CYP71B5 (Cytochrome P450 71B5), Arabidopsis thaliana

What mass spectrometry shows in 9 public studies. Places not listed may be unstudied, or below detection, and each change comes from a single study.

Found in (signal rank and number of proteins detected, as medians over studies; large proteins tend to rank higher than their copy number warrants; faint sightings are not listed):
- leaf epidermis: #1800 of 3700 (1 study)
- seed: #3200 of 7800 (1 study)
- whole plant: #4500 of 8400 (2 studies, 2600 to 6400)
- shoot: #4000 of 6100 (2 studies, 4000 to 4100)

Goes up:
- Cvi-0 vs Col-0, imbibed seeds, monosomal fraction [seeds of Arabidopsis thaliana accession Cvi-0 vs seeds of Arabidopsis thaliana accession Col-0]: 2.3x (n=3)
- lincomycin vs untreated, in Col-0 [6-day-old Arabidopsis thaliana Col-0 seedlings]: 1.9x (n=3)
- var1-1 mutant vs wild type, under cold stress at 12 °C [whole Arabidopsis thaliana plants]: 2.6x (n=3)

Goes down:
- nitrogen starvation vs control with nitrogen, in atg5 knockout [Arabidopsis thaliana plants]: 2.8x (n=4)
- nitrogen starvation vs control with nitrogen, in atg7 knockout [Arabidopsis thaliana plants]: 2.5x (n=4)